Title: PSMC4, Proteasome 26S subunit, ATPase 4 in Chlorocebus sabaeus

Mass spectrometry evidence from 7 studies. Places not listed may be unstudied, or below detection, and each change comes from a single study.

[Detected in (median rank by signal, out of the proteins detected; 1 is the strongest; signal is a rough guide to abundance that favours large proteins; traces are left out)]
* Vero E6 cells (Chlorocebus sabaeus with Severe acute respiratory syndrome coronavirus 2)	#450 of 2900 (6 studies, 370 to 1700)
* COS-7 cells	#980 of 7900 (1 study)
* Vero E6 cells	#1500 of 5100 (2 studies, 960 to 2000)